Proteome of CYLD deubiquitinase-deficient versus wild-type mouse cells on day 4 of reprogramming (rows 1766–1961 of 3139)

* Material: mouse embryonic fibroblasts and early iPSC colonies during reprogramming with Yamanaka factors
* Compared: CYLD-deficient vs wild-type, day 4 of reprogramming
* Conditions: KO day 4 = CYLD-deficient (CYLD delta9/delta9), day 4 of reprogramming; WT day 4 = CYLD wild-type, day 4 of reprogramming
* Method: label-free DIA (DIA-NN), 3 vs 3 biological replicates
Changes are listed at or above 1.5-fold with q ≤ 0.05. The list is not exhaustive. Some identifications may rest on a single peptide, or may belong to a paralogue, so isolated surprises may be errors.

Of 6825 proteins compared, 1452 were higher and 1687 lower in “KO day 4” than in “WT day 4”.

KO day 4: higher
* Mrpl47 (Large ribosomal subunit protein uL29m) | 1.7-fold, 3/3 agree
* Mcat (Malonyl-CoA-acyl carrier protein transacylase, mitochondrial) | 1.7-fold, 3/3 agree
* Clptm1 (Putative lipid scramblase CLPTM1) | 1.7-fold, 3/3 agree
* Slc25a20 (Mitochondrial carnitine/acylcarnitine carrier protein) | 1.7-fold, 3/3 agree
* Pigw (Glucosaminyl-phosphatidylinositol-acyltransferase PIGW) | 1.7-fold, 3/3 agree
* Tmed2 (Transmembrane emp24 domain-containing protein 2) | 1.7-fold, 3/3 agree
* Magt1 (Dolichyl-diphosphooligosaccharide--protein glycosyltransferase subunit MAGT1) | 1.7-fold, 3/3 agree
* Znf326 (DBIRD complex subunit ZNF326) | 1.7-fold, 3/3 agree
* Rrs1 (Ribosome biogenesis regulatory protein homolog) | 1.7-fold, 3/3 agree
* Uqcc2 (Ubiquinol-cytochrome c reductase complex assembly factor 2) | 1.7-fold, 3/3 agree
* Abhd17b (Alpha/beta hydrolase domain-containing protein 17B) | 1.7-fold, 3/3 agree
* Elavl1 (ELAV-like protein 1) | 1.7-fold, 3/3 agree
* Mrpl28 (Large ribosomal subunit protein bL28m) | 1.7-fold, 3/3 agree
* Tmed4/Tmed9 (Transmembrane emp24 domain-containing protein 4) | 1.7-fold, 3/3 agree
* Emc10 (ER membrane protein complex subunit 10) | 1.7-fold, 3/3 agree
* Ccdc167 (Coiled-coil domain-containing protein 167) | 1.7-fold, 3/3 agree
* Nup188 (Nucleoporin NUP188) | 1.7-fold, 3/3 agree
* Gng12 (Guanine nucleotide-binding protein G(I)/G(S)/G(O) subunit gamma-12) | 1.7-fold, 3/3 agree
* Stard7 (StAR-related lipid transfer protein 7, mitochondrial) | 1.7-fold, 3/3 agree
* Cybc1 (Cytochrome b-245 chaperone 1) | 1.7-fold, 3/3 agree
* Ormdl1/Ormdl2 (ORM1-like protein 1) | 1.7-fold, 3/3 agree
* Smpd2 (Sphingomyelin phosphodiesterase 2) | 1.7-fold, 3/3 agree
* Mrpl3 (Large ribosomal subunit protein uL3m) | 1.7-fold, 3/3 agree
* Lbr (Delta(14)-sterol reductase LBR) | 1.7-fold, 3/3 agree
* Atad2 (ATPase family AAA domain-containing protein 2) | 1.7-fold, 3/3 agree
* Rexo4 (RNA exonuclease 4) | 1.7-fold, 3/3 agree
* Acat1 (Acetyl-CoA acetyltransferase, mitochondrial) | 1.7-fold, 3/3 agree
* Mbd2 (Methyl-CpG-binding domain protein 2) | 1.7-fold, 3/3 agree
* Fbxl20 (F-box/LRR-repeat protein 20) | 1.7-fold, 3/3 agree
* Pomt1 (Protein O-mannosyl-transferase 1) | 1.7-fold, 3/3 agree
* Ndufaf8 (NADH dehydrogenase [ubiquinone] 1 alpha subcomplex assembly factor 8) | 1.7-fold, 3/3 agree
* Sec11a (Signal peptidase complex catalytic subunit SEC11A) | 1.7-fold, 3/3 agree
* Gdpd1 (Lysophospholipase D GDPD1) | 1.7-fold, 3/3 agree
* Bptf (Bromodomain PHD finger transcription factor) | 1.7-fold, 3/3 agree
* Chsy1 (Chondroitin sulfate synthase 1) | 1.7-fold, 3/3 agree
* Soat1 (Sterol O-acyltransferase 1) | 1.7-fold, 3/3 agree
* Adam17 (Disintegrin and metalloproteinase domain-containing protein 17) | 1.7-fold, 3/3 agree
* Mrpl19 (Large ribosomal subunit protein bL19m) | 1.7-fold, 3/3 agree
* Dnaja3 (DnaJ homolog subfamily A member 3, mitochondrial) | 1.7-fold, 3/3 agree
* Hyou1 (Hypoxia up-regulated protein 1) | 1.7-fold, 3/3 agree
* Pou4f2 (POU domain, class 4, transcription factor 2) | 1.7-fold, 3/3 agree
* Aldh6a1 (Methylmalonate-semialdehyde/malonate-semialdehyde dehydrogenase [acylating], mitochondrial) | 1.7-fold, 3/3 agree
* Pigb (GPI alpha-1,2-mannosyltransferase 3) | 1.7-fold, 3/3 agree
* Gpx7 (Glutathione peroxidase 7) | 1.7-fold, 3/3 agree
* Atp6ap2 (Renin receptor) | 1.7-fold, 3/3 agree
* Cox7b (Cytochrome c oxidase subunit 7B, mitochondrial) | 1.7-fold, 3/3 agree
* Use1 (Vesicle transport protein USE1) | 1.7-fold, 3/3 agree
* C2cd2 (C2 domain-containing protein 2) | 1.7-fold, 3/3 agree
* Dhx9 (ATP-dependent RNA helicase A) | 1.7-fold, 3/3 agree
* Amacr (Alpha-methylacyl-CoA racemase) | 1.7-fold, 3/3 agree
* Abt1 (Activator of basal transcription 1) | 1.7-fold, 3/3 agree
* Akr1c14 (3-alpha-hydroxysteroid dehydrogenase type 1) | 1.7-fold, 3/3 agree
* Tmem19 (Transmembrane protein 19) | 1.7-fold, 3/3 agree
* Smarcd1/Smarcd3 (SWI/SNF-related matrix-associated actin-dependent regulator of chromatin subfamily D member 1) | 1.7-fold, 3/3 agree
* Agpat3 (1-acyl-sn-glycerol-3-phosphate acyltransferase gamma) | 1.7-fold, 3/3 agree
* Clpp (ATP-dependent Clp protease proteolytic subunit, mitochondrial) | 1.7-fold, 3/3 agree
* Gfm1 (Elongation factor G, mitochondrial) | 1.7-fold, 3/3 agree
* Ddost (Dolichyl-diphosphooligosaccharide--protein glycosyltransferase 48 kDa subunit) | 1.7-fold, 3/3 agree
* Gfpt2 (Glutamine--fructose-6-phosphate aminotransferase [isomerizing] 2) | 1.7-fold, 3/3 agree
* Ndufb5 (NADH dehydrogenase [ubiquinone] 1 beta subcomplex subunit 5, mitochondrial) | 1.7-fold, 3/3 agree
* Safb2 (Scaffold attachment factor B2) | 1.7-fold, 3/3 agree
* Galnt1 (Polypeptide N-acetylgalactosaminyltransferase 1) | 1.7-fold, 3/3 agree
* Dlat (Dihydrolipoyllysine-residue acetyltransferase component of pyruvate dehydrogenase complex, mitochondrial) | 1.7-fold, 3/3 agree
* Ogfod3 (2-oxoglutarate and iron-dependent oxygenase domain-containing protein 3) | 1.7-fold, 3/3 agree
* P4ha2 (Prolyl 4-hydroxylase subunit alpha-2) | 1.7-fold, 3/3 agree
* Edem3 (ER degradation-enhancing alpha-mannosidase-like protein 3) | 1.7-fold, 3/3 agree
* Antkmt (Adenine nucleotide translocase lysine N-methyltransferase) | 1.7-fold, 3/3 agree
* Prpf8 (Pre-mRNA-processing-splicing factor 8) | 1.7-fold, 3/3 agree
* Nup160 (Nuclear pore complex protein Nup160) | 1.7-fold, 3/3 agree
* Acadvl (Very long-chain specific acyl-CoA dehydrogenase, mitochondrial) | 1.7-fold, 3/3 agree
* Micu2 (Calcium uptake protein 2, mitochondrial) | 1.7-fold, 3/3 agree
* Dapk1 (Death-associated protein kinase 1) | 1.7-fold, 3/3 agree
* Ftl1 (Ferritin light chain 1) | 1.7-fold, 3/3 agree
* Rcn1 (Reticulocalbin-1) | 1.7-fold, 3/3 agree
* Gnb2 (Guanine nucleotide-binding protein G(I)/G(S)/G(T) subunit beta-2) | 1.7-fold, 3/3 agree
* Rbm45 (RNA-binding protein 45) | 1.7-fold, 3/3 agree
* Msrb2 (Methionine-R-sulfoxide reductase B2, mitochondrial) | 1.7-fold, 3/3 agree
* Mafg/Mafk (Transcription factor MafG) | 1.7-fold, 2/2 agree
* Bcl2l13 (Bcl-2-like protein 13) | 1.7-fold, 3/3 agree
* Znf22 (Zinc finger protein 22) | 1.7-fold, 3/3 agree
* Mcur1 (Mitochondrial calcium uniporter regulator 1) | 1.7-fold, 3/3 agree
* Emc7 (Endoplasmic reticulum membrane protein complex subunit 7) | 1.7-fold, 3/3 agree
* Rftn1 (Raftlin) | 1.7-fold, 3/3 agree
* Dnmt3b (DNA (cytosine-5)-methyltransferase 3B) | 1.7-fold, 3/3 agree
* Dmap1 (DNA methyltransferase 1-associated protein 1) | 1.7-fold, 3/3 agree
* Tm9sf1 (Transmembrane 9 superfamily member 1) | 1.7-fold, 3/3 agree
* Psip1 (PC4 and SFRS1-interacting protein) | 1.7-fold, 3/3 agree
* Rrp9 (U3 small nucleolar RNA-interacting protein 2) | 1.7-fold, 3/3 agree
* Ndufs6 (NADH dehydrogenase [ubiquinone] iron-sulfur protein 6, mitochondrial) | 1.7-fold, 3/3 agree
* Aco2 (Aconitate hydratase, mitochondrial) | 1.7-fold, 3/3 agree
* Mak16 (Protein MAK16 homolog) | 1.7-fold, 3/3 agree
* Qpctl (Glutaminyl-peptide cyclotransferase-like protein) | 1.7-fold, 3/3 agree
* Prc1 (Protein regulator of cytokinesis 1) | 1.7-fold, 3/3 agree
* Zkscan1 (Zinc finger protein with KRAB and SCAN domains 1) | 1.7-fold, 3/3 agree
* Clcn5 (H(+)/Cl(-) exchange transporter 5) | 1.7-fold, 3/3 agree
* Tmco1 (Calcium load-activated calcium channel) | 1.7-fold, 3/3 agree
* H1-0 (Histone H1.0) | 1.7-fold, 3/3 agree
* Far1 (Fatty acyl-CoA reductase 1) | 1.7-fold, 3/3 agree

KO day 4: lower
* Fbxo22 (F-box only protein 22) | 1.9-fold, 3/3 agree
* Gmpr2 (GMP reductase 2) | 1.9-fold, 3/3 agree
* Wdr4 (tRNA (guanine-N(7)-)-methyltransferase non-catalytic subunit WDR4) | 1.9-fold, 3/3 agree
* Strada (STE20-related kinase adapter protein alpha) | 1.9-fold, 3/3 agree
* Kif7 (Kinesin-like protein KIF7) | 1.9-fold, 3/3 agree
* Gps1 (COP9 signalosome complex subunit 1) | 1.9-fold, 3/3 agree
* Stk39 (STE20/SPS1-related proline-alanine-rich protein kinase) | 1.9-fold, 3/3 agree
* Psma4 (Proteasome subunit alpha type-4) | 1.9-fold, 3/3 agree
* Cnot10 (CCR4-NOT transcription complex subunit 10) | 1.9-fold, 3/3 agree
* Rnf114 (E3 ubiquitin-protein ligase RNF114) | 1.9-fold, 3/3 agree
* Dtd1 (D-aminoacyl-tRNA deacylase 1) | 1.9-fold, 3/3 agree
* Cbr1 (Carbonyl reductase [NADPH] 1) | 1.9-fold, 3/3 agree
* Ccdc124 (Coiled-coil domain-containing protein 124) | 1.9-fold, 3/3 agree
* Sorbs3 (Vinexin) | 1.9-fold, 3/3 agree
* Fam193b (Protein FAM193B) | 1.9-fold, 3/3 agree
* Tet2 (Methylcytosine dioxygenase TET2) | 1.9-fold, 3/3 agree
* Nit2 (Omega-amidase NIT2) | 1.9-fold, 3/3 agree
* Cnbp (CCHC-type zinc finger nucleic acid binding protein) | 1.9-fold, 3/3 agree
* Fkbp4 (Peptidyl-prolyl cis-trans isomerase FKBP4) | 1.9-fold, 3/3 agree
* Map9 (Microtubule-associated protein 9) | 1.9-fold, 2/2 agree
* Tdh (L-threonine 3-dehydrogenase, mitochondrial) | 1.9-fold, 3/3 agree
* Cobll1 (Cordon-bleu protein-like 1) | 1.9-fold, 3/3 agree
* Ptpn23 (Tyrosine-protein phosphatase non-receptor type 23) | 1.9-fold, 3/3 agree
* Adh5 (Alcohol dehydrogenase class-3) | 1.9-fold, 3/3 agree
* Chmp5 (Charged multivesicular body protein 5) | 1.9-fold, 3/3 agree
* Uri1 (Unconventional prefoldin RPB5 interactor) | 1.9-fold, 3/3 agree
* Pcyt2 (Ethanolamine-phosphate cytidylyltransferase) | 1.9-fold, 3/3 agree
* Ube4b (Ubiquitin conjugation factor E4 B) | 1.9-fold, 3/3 agree
* Mrtfa (Myocardin-related transcription factor A) | 1.9-fold, 3/3 agree
* Dut (Deoxyuridine 5'-triphosphate nucleotidohydrolase) | 1.9-fold, 3/3 agree
* Naf1 (H/ACA ribonucleoprotein complex non-core subunit NAF1) | 1.9-fold, 3/3 agree
* Sec23a (Protein transport protein Sec23A) | 1.9-fold, 3/3 agree
* Nynrin (Protein NYNRIN) | 1.9-fold, 3/3 agree
* Ppp2r5e (Serine/threonine-protein phosphatase 2A 56 kDa regulatory subunit epsilon isoform) | 1.9-fold, 3/3 agree
* Tdrd3 (Tudor domain-containing protein 3) | 1.9-fold, 3/3 agree
* Dync1i2 (Cytoplasmic dynein 1 intermediate chain 2) | 1.9-fold, 3/3 agree
* Atp2b4 (Plasma membrane calcium-transporting ATPase 4) | 1.9-fold, 3/3 agree
* Ehd3/Ehd1 (EH domain-containing protein 3) | 1.9-fold, 3/3 agree
* Gstcd (Glutathione S-transferase C-terminal domain-containing protein) | 1.9-fold, 3/3 agree
* Ctu2 (Cytoplasmic tRNA 2-thiolation protein 2) | 1.9-fold, 3/3 agree
* Surf2 (Surfeit locus protein 2) | 1.9-fold, 3/3 agree
* Pgls (6-phosphogluconolactonase) | 1.9-fold, 3/3 agree
* Zc3h15 (Zinc finger CCCH domain-containing protein 15) | 1.9-fold, 3/3 agree
* Ubl4a (Ubiquitin-like protein 4A) | 1.9-fold, 3/3 agree
* Elp4 (Elongator complex protein 4) | 1.9-fold, 3/3 agree
* Akap10 (A-kinase anchor protein 10, mitochondrial) | 1.9-fold, 3/3 agree
* Hirip3 (HIRA-interacting protein 3) | 1.9-fold, 3/3 agree
* Dnajc17 (DnaJ homolog subfamily C member 17) | 1.9-fold, 3/3 agree
* Elovl1 (Very long chain fatty acid elongase 1) | 1.9-fold, 3/3 agree
* Znf706 (Zinc finger protein 706) | 1.9-fold, 3/3 agree
* Psmg1 (Proteasome assembly chaperone 1) | 1.9-fold, 3/3 agree
* Macf1 (Microtubule-actin cross-linking factor 1, isoforms 1/2/3/4) | 1.9-fold, 3/3 agree
* Tigar (Fructose-2,6-bisphosphatase TIGAR) | 1.9-fold, 3/3 agree
* Relch (RAB11-binding protein RELCH) | 1.9-fold, 3/3 agree
* Kdm4c (Lysine-specific demethylase 4C) | 1.9-fold, 3/3 agree
* E2f3 (Transcription factor E2F3) | 1.9-fold, 3/3 agree
* Actr2 (Actin-related protein 2) | 1.9-fold, 3/3 agree
* Snx2 (Sorting nexin-2) | 1.9-fold, 3/3 agree
* Rps28 (Small ribosomal subunit protein eS28) | 1.9-fold, 3/3 agree
* Faim (Fas apoptotic inhibitory molecule 1) | 1.9-fold, 3/3 agree
* Fnta (Protein farnesyltransferase/geranylgeranyltransferase type-1 subunit alpha) | 1.9-fold, 3/3 agree
* Mapk1 (Mitogen-activated protein kinase 1) | 1.9-fold, 3/3 agree
* Swap70 (Switch-associated protein 70) | 1.9-fold, 3/3 agree
* Eef1akmt1 (EEF1A lysine methyltransferase 1) | 1.9-fold, 3/3 agree
* Eif2b4 (Translation initiation factor eIF2B subunit delta) | 1.9-fold, 3/3 agree
* Anxa11 (Annexin A11) | 1.9-fold, 3/3 agree
* Nans (N-acetylneuraminate-9-phosphate synthase) | 1.9-fold, 3/3 agree
* Tssc4 (U5 small nuclear ribonucleoprotein TSSC4) | 1.9-fold, 3/3 agree
* Zranb2 (Zinc finger Ran-binding domain-containing protein 2) | 1.9-fold, 3/3 agree
* Iap (IgE-binding protein) | 1.9-fold, 3/3 agree
* Mapk3 (Mitogen-activated protein kinase 3) | 1.9-fold, 3/3 agree
* Ado (2-aminoethanethiol dioxygenase) | 1.9-fold, 3/3 agree
* Coro7 (Coronin-7) | 1.9-fold, 3/3 agree
* Ybx3 (Y-box-binding protein 3) | 1.9-fold, 3/3 agree
* Ankmy2 (Ankyrin repeat and MYND domain-containing protein 2) | 1.9-fold, 3/3 agree
* Alcam (CD166 antigen) | 1.9-fold, 3/3 agree
* Ptgr1 (Prostaglandin reductase 1) | 1.9-fold, 3/3 agree
* Pdcd10 (Programmed cell death protein 10) | 1.9-fold, 3/3 agree
* Snx1 (Sorting nexin-1) | 1.9-fold, 3/3 agree
* Q9CYI0 (Protein Njmu-R1) | 1.9-fold, 3/3 agree
* Twf1 (Twinfilin-1) | 1.9-fold, 3/3 agree
* Vcpkmt (Protein N-lysine methyltransferase METTL21D) | 1.9-fold, 3/3 agree
* Naa50 (N-alpha-acetyltransferase 50) | 1.9-fold, 3/3 agree
* Pxn (Paxillin) | 1.9-fold, 3/3 agree
* Ngef (Ephexin-1) | 1.9-fold, 3/3 agree
* Lrrc57 (Leucine-rich repeat-containing protein 57) | 1.9-fold, 3/3 agree
* Rrm1 (Ribonucleoside-diphosphate reductase large subunit) | 1.9-fold, 3/3 agree
* Wars1 (Tryptophan--tRNA ligase, cytoplasmic) | 1.9-fold, 3/3 agree
* Anks1a (Ankyrin repeat and SAM domain-containing protein 1A) | 1.9-fold, 3/3 agree
* Rsu1 (Ras suppressor protein 1) | 1.9-fold, 3/3 agree
* Atic (Bifunctional purine biosynthesis protein ATIC) | 1.9-fold, 3/3 agree
* Sh3pxd2a (SH3 and PX domain-containing protein 2A) | 1.9-fold, 3/3 agree
* Stk38l (Serine/threonine-protein kinase 38-like) | 1.9-fold, 3/3 agree
* Rps21 (Small ribosomal subunit protein eS21) | 1.9-fold, 3/3 agree
* Bicd2 (Protein bicaudal D homolog 2) | 1.9-fold, 3/3 agree
* Pycr3 (Pyrroline-5-carboxylate reductase 3) | 1.9-fold, 3/3 agree
* Ttc4 (Tetratricopeptide repeat protein 4) | 1.9-fold, 3/3 agree
* Prrc2b (Protein PRRC2B) | 1.9-fold, 3/3 agree